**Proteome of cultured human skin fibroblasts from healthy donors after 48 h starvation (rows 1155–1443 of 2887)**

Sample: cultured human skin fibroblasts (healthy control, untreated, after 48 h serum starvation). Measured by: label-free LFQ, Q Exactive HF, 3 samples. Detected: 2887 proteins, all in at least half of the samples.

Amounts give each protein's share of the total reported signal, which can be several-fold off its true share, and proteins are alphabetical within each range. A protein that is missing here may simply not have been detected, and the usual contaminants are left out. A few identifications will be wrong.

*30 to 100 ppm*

| Gene | Protein name |
| --- | --- |
| ABHD10 | Palmitoyl-protein thioesterase ABHD10, mitochondrial |
| ABRACL | Costars family protein ABRACL |
| ACAT2 | Acetyl-CoA acetyltransferase, cytosolic |
| ACBD3 | Golgi resident protein GCP60 |
| ADAR | Double-stranded RNA-specific adenosine deaminase |
| ADK | Adenosine kinase |
| ADSL | Adenylosuccinate lyase |
| AFG3L2 | Mitochondrial inner membrane m-AAA protease component AFG3L2 |
| AGK | Acylglycerol kinase, mitochondrial |
| AHCYL1 | S-adenosylhomocysteine hydrolase-like protein 1 |
| AHSA1 | Activator of 90 kDa heat shock protein ATPase homolog 1 |
| AIDA | Axin interactor, dorsalization-associated protein |
| ALAD | Delta-aminolevulinic acid dehydratase |
| ALCAM | CD166 antigen |
| ALDH16A1 | Aldehyde dehydrogenase family 16 member A1 |
| ALDH1L1 | Cytosolic 10-formyltetrahydrofolate dehydrogenase |
| ALDH6A1 | Methylmalonate-semialdehyde/malonate-semialdehyde dehydrogenase [acylating], mitochondrial |
| ANO10 | Anoctamin-10 |
| ANO6 | Anoctamin-6 |
| AP1B1 | AP-1 complex subunit beta-1 |
| AP2S1 | AP-2 complex subunit sigma |
| APEH | Acylamino-acid-releasing enzyme |
| APOOL | MICOS complex subunit MIC27 |
| ARF5 | ADP-ribosylation factor 5 |
| ARF6 | ADP-ribosylation factor 6 |
| ARFIP1 | Arfaptin-1 |
| ARHGAP17 | Rho GTPase-activating protein 17 |
| ARL3 | ADP-ribosylation factor-like protein 3 |
| ARMCX3 | Armadillo repeat-containing X-linked protein 3 |
| ARSA | Arylsulfatase A |
| ARSB | Arylsulfatase B |
| ASL | Argininosuccinate lyase |
| ATOX1 | Copper transport protein ATOX1 |
| ATP5F1EP2/ATP5F1E | ATP synthase subunit epsilon-like protein, mitochondrial |
| ATP6V1D | V-type proton ATPase subunit D |
| BAG3 | BAG family molecular chaperone regulator 3 |
| BTF3L4 | Transcription factor BTF3 homolog 4 |
| CAD | Multifunctional protein CAD |
| CARM1 | Histone-arginine methyltransferase CARM1 |
| CARS2 | Probable cysteine--tRNA ligase, mitochondrial |
| CAVIN2 | Caveolae-associated protein 2 |
| CBX3 | Chromobox protein homolog 3 |
| CD248 | Endosialin |
| CD47 | Leukocyte surface antigen CD47 |
| CD9 | CD9 antigen |
| CDC42BPB | Serine/threonine-protein kinase MRCK beta |
| CDH13 | Cadherin-13 |
| CHMP4B | Charged multivesicular body protein 4b |
| CLTB | Clathrin light chain B |
| COG2 | Conserved oligomeric Golgi complex subunit 2 |
| COL5A1 | Collagen alpha-1(V) chain |
| COLGALT1 | Procollagen galactosyltransferase 1 |
| COMMD1 | COMM domain-containing protein 1 |
| COPS2 | COP9 signalosome complex subunit 2 |
| COPS5 | COP9 signalosome complex subunit 5 |
| COPS7A | COP9 signalosome complex subunit 7a |
| COX6A1 | Cytochrome c oxidase subunit 6A1, mitochondrial |
| COX7A2 | Cytochrome c oxidase subunit 7A2, mitochondrial |
| CPOX | Oxygen-dependent coproporphyrinogen-III oxidase, mitochondrial |
| CPT2 | Carnitine O-palmitoyltransferase 2, mitochondrial |
| CRAT | Carnitine O-acetyltransferase |
| CSPG4 | Chondroitin sulfate proteoglycan 4 |
| CSRP2 | Cysteine and glycine-rich protein 2 |
| CUL3 | Cullin-3 |
| CYB5B | Cytochrome b5 type B |
| CYBRD1 | Plasma membrane ascorbate-dependent reductase CYBRD1 |
| CYC1 | Cytochrome c1, heme protein, mitochondrial |
| CYP7B1 | Cytochrome P450 7B1 |
| CZIB | CXXC motif containing zinc binding protein |
| DAB2 | Disabled homolog 2 |
| DAD1 | Dolichyl-diphosphooligosaccharide--protein glycosyltransferase subunit DAD1 |
| DAZAP1 | DAZ-associated protein 1 |
| DLG1 | Disks large homolog 1 |
| Dmpk | Myotonin-protein kinase |
| DNAJA2 | DnaJ homolog subfamily A member 2 |
| DNAJC10 | DnaJ homolog subfamily C member 10 |
| DNM1 | Dynamin-1 |
| DNPH1 | 5-hydroxymethyl-dUMP N-hydrolase |
| DYNLRB1/DYNLRB2 | Dynein light chain roadblock-type 1 |
| DYNLT1 | Dynein light chain Tctex-type 1 |
| ECI1 | Enoyl-CoA delta isomerase 1, mitochondrial |
| EEF1E1 | Eukaryotic translation elongation factor 1 epsilon-1 |
| EFTUD2 | 116 kDa U5 small nuclear ribonucleoprotein component |
| EGFR | Epidermal growth factor receptor |
| EIF1AY/EIF1AX | Eukaryotic translation initiation factor 1A, Y-chromosomal |
| EIF2A | Eukaryotic translation initiation factor 2A |
| EIF2AK2 | Interferon-induced, double-stranded RNA-activated protein kinase |
| EIF3D | Eukaryotic translation initiation factor 3 subunit D |
| EIF3G | Eukaryotic translation initiation factor 3 subunit G |
| EIF3M | Eukaryotic translation initiation factor 3 subunit M |
| EIF4A2 | Eukaryotic initiation factor 4A-II |
| EIF5 | Eukaryotic translation initiation factor 5 |
| ELN | Elastin |
| ENG | Endoglin |
| ERAP1 | Endoplasmic reticulum aminopeptidase 1 |
| ETFDH | Electron transfer flavoprotein-ubiquinone oxidoreductase, mitochondrial |
| EWSR1 | RNA-binding protein EWS |
| EXOC7 | Exocyst complex component 7 |
| FAHD1 | Oxaloacetate tautomerase FAHD1, mitochondrial |
| FAM3C | Protein FAM3C |
| FARP1 | FERM, ARHGEF and pleckstrin domain-containing protein 1 |
| FARSA | Phenylalanine--tRNA ligase alpha subunit |
| FAS | Tumor necrosis factor receptor superfamily member 6 |
| FBN1 | Fibrillin-1 |
| FECH | Ferrochelatase, mitochondrial |
| Fhl1 | Four and a half LIM domains protein 1 |
| FKBP4 | Peptidyl-prolyl cis-trans isomerase FKBP4 |
| FKBP8 | Peptidyl-prolyl cis-trans isomerase FKBP8 |
| FLII | Protein flightless-1 homolog |
| FTL | Ferritin light chain |
| FUBP1 | Far upstream element-binding protein 1 |
| FUBP3 | Far upstream element-binding protein 3 |
| FXR1 | RNA-binding protein FXR1 |
| GALK1 | Galactokinase |
| GART | Trifunctional purine biosynthetic protein adenosine-3 |
| GBF1 | Golgi-specific brefeldin A-resistance guanine nucleotide exchange factor 1 |
| GBP1 | Guanylate-binding protein 1 |
| GLRX3 | Glutaredoxin-3 |
| GMFB | Glia maturation factor beta |
| GPS1 | COP9 signalosome complex subunit 1 |
| GPX1 | Glutathione peroxidase 1 |
| GPX8 | Probable glutathione peroxidase 8 |
| GSPT1 | Eukaryotic peptide chain release factor GTP-binding subunit ERF3A |
| H1-10 | Histone H1.10 |
| HEBP2 | Heme-binding protein 2 |
| HERC4 | Probable E3 ubiquitin-protein ligase HERC4 |
| HIBCH | 3-hydroxyisobutyryl-CoA hydrolase, mitochondrial |
| HINT2 | Adenosine 5'-monophosphoramidase HINT2 |
| HSPB7 | Heat shock protein beta-7 |
| IDH3B | Isocitrate dehydrogenase [NAD] subunit beta, mitochondrial |
| ILVBL | 2-hydroxyacyl-CoA lyase 2 |
| IPO9 | Importin-9 |
| ITPR3 | Inositol 1,4,5-trisphosphate-gated calcium channel ITPR3 |
| KCTD12 | BTB/POZ domain-containing protein KCTD12 |
| Kdelr1 | ER lumen protein-retaining receptor 1 |
| KPNA6 | Importin subunit alpha-7 |
| LMF2 | Lipase maturation factor 2 |
| LMNB1 | Lamin-B1 |
| MACF1 | Microtubule-actin cross-linking factor 1, isoforms 1/2/3/4/5 |
| MANF | Mesencephalic astrocyte-derived neurotrophic factor |
| MAP1S | Microtubule-associated protein 1S |
| MAPK3 | Mitogen-activated protein kinase 3 |
| MBOAT7 | Membrane-bound acylglycerophosphatidylinositol O-acyltransferase MBOAT7 |
| MCTS1 | Malignant T-cell-amplified sequence 1 |
| MCU | Calcium uniporter protein, mitochondrial |
| MEAK7 | MTOR-associated protein MEAK7 |
| MPI | Mannose-6-phosphate isomerase |
| MPST | 3-mercaptopyruvate sulfurtransferase |
| MPV17 | Mitochondrial inner membrane protein Mpv17 |
| MTPN | Myotrophin |
| MTX2 | Metaxin-2 |
| MX2 | Interferon-induced GTP-binding protein Mx2 |
| MYADM | Myeloid-associated differentiation marker |
| MYO1E | Unconventional myosin-Ie |
| MYO6 | Unconventional myosin-VI |
| NANS | N-acetylneuraminate-9-phosphate synthase |
| NCKAP1 | Nck-associated protein 1 |
| NDUFA12 | NADH dehydrogenase [ubiquinone] 1 alpha subcomplex subunit 12 |
| NDUFA13 | NADH dehydrogenase [ubiquinone] 1 alpha subcomplex subunit 13 |
| NDUFA8 | NADH dehydrogenase [ubiquinone] 1 alpha subcomplex subunit 8 |
| NDUFB4 | NADH dehydrogenase [ubiquinone] 1 beta subcomplex subunit 4 |
| NDUFB8 | NADH dehydrogenase [ubiquinone] 1 beta subcomplex subunit 8, mitochondrial |
| NDUFV2 | NADH dehydrogenase [ubiquinone] flavoprotein 2, mitochondrial |
| NEDD8 | Ubiquitin-like protein NEDD8 |
| NIPSNAP1 | Protein NipSnap homolog 1 |
| NPLOC4 | Nuclear protein localization protein 4 homolog |
| NPTN | Neuroplastin |
| NRAS | GTPase NRas |
| NSDHL | Sterol-4-alpha-carboxylate 3-dehydrogenase, decarboxylating |
| NUBP2 | Cytosolic Fe-S cluster assembly factor NUBP2 |
| NUDC | Nuclear migration protein nudC |
| NUMA1 | Nuclear mitotic apparatus protein 1 |
| OCIAD1 | OCIA domain-containing protein 1 |
| OPTN | Optineurin |
| OSBP | Oxysterol-binding protein 1 |
| P3H3 | Prolyl 3-hydroxylase 3 |
| PABPC4 | Polyadenylate-binding protein 4 |
| PARP1 | Poly [ADP-ribose] polymerase 1 |
| PARP4 | Protein mono-ADP-ribosyltransferase PARP4 |
| PBXIP1 | Pre-B-cell leukemia transcription factor-interacting protein 1 |
| PCYT1A | Choline-phosphate cytidylyltransferase A |
| PDCD4 | Programmed cell death protein 4 |
| PDCD5 | Programmed cell death protein 5 |
| PEF1 | Peflin |
| PI4KA | Phosphatidylinositol 4-kinase alpha |
| PLCD3 | 1-phosphatidylinositol 4,5-bisphosphate phosphodiesterase delta-3 |
| PLEKHO2 | Pleckstrin homology domain-containing family O member 2 |
| PLPP3 | Phospholipid phosphatase 3 |
| PNP | Purine nucleoside phosphorylase |
| POFUT1 | GDP-fucose protein O-fucosyltransferase 1 |
| POGLUT3 | Protein O-glucosyltransferase 3 |
| PPFIBP1 | Liprin-beta-1 |
| PPM1F | Protein phosphatase 1F |
| PPP1CB | Serine/threonine-protein phosphatase PP1-beta catalytic subunit |
| PPP2CA/PPP2CB | Serine/threonine-protein phosphatase 2A catalytic subunit alpha isoform |
| PPP2R2A | Serine/threonine-protein phosphatase 2A 55 kDa regulatory subunit B alpha isoform |
| PPP3CA/PPP3CB | Protein phosphatase 3 catalytic subunit alpha |
| PRKCA | Protein kinase C alpha type |
| PRMT1 | Protein arginine N-methyltransferase 1 |
| PRPF8 | Pre-mRNA-processing-splicing factor 8 |
| PRRC1 | Protein PRRC1 |
| PSPC1 | Paraspeckle component 1 |
| PTGS1 | Prostaglandin G/H synthase 1 |
| PTPA | Serine/threonine-protein phosphatase 2A activator |
| PTPN11 | Tyrosine-protein phosphatase non-receptor type 11 |
| PTPN23 | Tyrosine-protein phosphatase non-receptor type 23 |
| Puf60 | Poly(U)-binding-splicing factor PUF60 |
| PXN | Paxillin |
| PYCR1 | Pyrroline-5-carboxylate reductase 1, mitochondrial |
| RAB13 | Ras-related protein Rab-13 |
| RAB21 | Ras-related protein Rab-21 |
| RAB34 | Ras-related protein Rab-34 |
| RAB5B | Ras-related protein Rab-5B |
| RAD23A | UV excision repair protein RAD23 homolog A |
| RAD50 | DNA repair protein RAD50 |
| RAP2C | Ras-related protein Rap-2c |
| RBM39 | RNA-binding protein 39 |
| RBMX/RBMXL1 | RNA-binding motif protein, X chromosome |
| RETSAT | All-trans-retinol 13,14-reductase |
| RMDN1 | Regulator of microtubule dynamics protein 1 |
| RMDN3 | Regulator of microtubule dynamics protein 3 |
| RPL32 | Large ribosomal subunit protein eL32 |
| RPL38 | Large ribosomal subunit protein eL38 |
| RPS4Y1 | Small ribosomal subunit protein eS4, Y isoform 1 |
| Rtn3 | Reticulon-3 |
| SAE1 | SUMO-activating enzyme subunit 1 |
| SCAMP1 | Secretory carrier-associated membrane protein 1 |
| SCO1 | Protein SCO1 homolog, mitochondrial |
| SCPEP1 | Retinoid-inducible serine carboxypeptidase |
| SCRIB | Protein scribble homolog |
| SCRN1 | Secernin-1 |
| SF1 | Splicing factor 1 |
| SF3B1 | Splicing factor 3B subunit 1 |
| SF3B2 | Splicing factor 3B subunit 2 |
| SGCD | Delta-sarcoglycan |
| SH3GLB1 | Endophilin-B1 |
| SLC25A13 | Electrogenic aspartate/glutamate antiporter SLC25A13, mitochondrial |
| SLC25A20 | Mitochondrial carnitine/acylcarnitine carrier protein |
| SLC27A1 | Long-chain fatty acid transport protein 1 |
| SLIRP | SRA stem-loop-interacting RNA-binding protein, mitochondrial |
| SLIT3 | Slit homolog 3 protein |
| SLK | STE20-like serine/threonine-protein kinase |
| SNRNP200 | U5 small nuclear ribonucleoprotein 200 kDa helicase |
| SNRPA | U1 small nuclear ribonucleoprotein A |
| SNRPD2 | Small nuclear ribonucleoprotein Sm D2 |
| SNX12 | Sorting nexin-12 |
| SNX18 | Sorting nexin-18 |
| SPNS1 | Protein spinster homolog 1 |
| SPR | Sepiapterin reductase |
| SRM | Spermidine synthase |
| SRP54 | Signal recognition particle subunit SRP54 |
| SRPRA | Signal recognition particle receptor subunit alpha |
| STAT6 | Signal transducer and activator of transcription 6 |
| STING1 | Stimulator of interferon genes protein |
| SUCLA2 | Succinate--CoA ligase [ADP-forming] subunit beta, mitochondrial |
| SYPL1 | Synaptophysin-like protein 1 |
| TAP1 | Antigen peptide transporter 1 |
| TAX1BP3 | Tax1-binding protein 3 |
| TBL2 | Transducin beta-like protein 2 |
| TIMM50 | Mitochondrial import inner membrane translocase subunit TIM50 |
| TMEM14C | Transmembrane protein 14C |
| TMEM205 | Transmembrane protein 205 |
| TMX1 | Thioredoxin-related transmembrane protein 1 |
| TNS3 | Tensin-3 |
| TOMM40 | Mitochondrial import receptor subunit TOM40 homolog |
| TRAP1 | Heat shock protein 75 kDa, mitochondrial |
| TRIOBP | TRIO and F-actin-binding protein |
| TRIP10 | Cdc42-interacting protein 4 |
| TSG101 | Tumor susceptibility gene 101 protein |
| TSPO | Translocator protein |
| TUBG1/TUBG2 | Tubulin gamma-1 chain |
| TWF2 | Twinfilin-2 |
| UAP1 | UDP-N-acetylhexosamine pyrophosphorylase |
| UBA6 | Ubiquitin-like modifier-activating enzyme 6 |
| UBE2L6 | Ubiquitin/ISG15-conjugating enzyme E2 L6 |
| UBXN1 | UBX domain-containing protein 1 |
| UBXN6 | UBX domain-containing protein 6 |
| UCHL3 | Ubiquitin carboxyl-terminal hydrolase isozyme L3 |
| UPF1 | Regulator of nonsense transcripts 1 |
| UQCRB | Cytochrome b-c1 complex subunit 7 |
| USP7 | Ubiquitin carboxyl-terminal hydrolase 7 |
| VAC14 | Protein VAC14 homolog |
| VASP | Vasodilator-stimulated phosphoprotein |
| VBP1 | Prefoldin subunit 3 |
| VPS13C | Intermembrane lipid transfer protein VPS13C |
| WASHC4 | WASH complex subunit 4 |
| WDR44 | WD repeat-containing protein 44 |
| XPOT | Exportin-T |
| YES1 | Tyrosine-protein kinase Yes |